CELE_F58F9.3 – Restriction endonuclease, Caenorhabditis elegans [Q20990]

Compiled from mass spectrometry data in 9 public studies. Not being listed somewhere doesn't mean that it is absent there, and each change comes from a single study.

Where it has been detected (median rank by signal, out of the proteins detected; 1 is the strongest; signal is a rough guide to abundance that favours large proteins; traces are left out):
* intestine	#1200 of 2100 (1 study)
* young adult	#3100 of 5200 (2 studies, 3100 to 3200)
* whole animal	#3700 of 5500 (2 studies, 3500 to 4000)

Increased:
* insoluble protein aggregates from Caenorhabditis elegans; day 6 vs day 0, wild type: 2.6x (n=3)

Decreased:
* soluble fraction of lysate from non-synchronized hsp-17 deletion Caenorhabditis elegans heated at 37 °C; added Sip1 vs no added chaperone: 1.6x (n=4)
* whole adult Caenorhabditis elegans worms fed E. coli HT115; tif-1A RNAi vs control RNAi at adult day 12: 1.7x (n=5)

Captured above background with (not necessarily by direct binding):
* oligo(dT) pull-downs from young adult wild-type Caenorhabditis elegans worms; UV-crosslinked vs non-crosslinked oligo(dT) capture, wild type: quantified only in WT crosslinked (n=2)
* oligo(dT) pull-downs from young adult vhl-1(ok161) mutant Caenorhabditis elegans worms; UV-crosslinked vs non-crosslinked oligo(dT) capture, vhl-1(ok161) mutant: quantified only in vhl-1 crosslinked (n=2)

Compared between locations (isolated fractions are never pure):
* Caenorhabditis elegans; gonad vs intestine, single-worm tissue: quantified only in intestine, 1 worm (n=6)
* Caenorhabditis elegans; gonad vs intestine, tissue pooled from five worms: quantified only in intestine, 5 worms (n=4)